**CHLRE_07g347050v5 (EF-hand domain-containing protein), Chlamydomonas reinhardtii**

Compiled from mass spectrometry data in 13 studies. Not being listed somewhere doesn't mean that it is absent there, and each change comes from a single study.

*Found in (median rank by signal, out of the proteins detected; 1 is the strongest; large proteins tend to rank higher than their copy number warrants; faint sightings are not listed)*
- cultured cells	#1600 of 3000 (11 studies, middle half 1300 to 1700)

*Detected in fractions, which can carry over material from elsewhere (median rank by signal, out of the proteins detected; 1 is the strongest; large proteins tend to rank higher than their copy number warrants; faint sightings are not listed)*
- cilia	#49 of 1100 (1 study)
- cultured cells, cilia	#150 of 820 (1 study)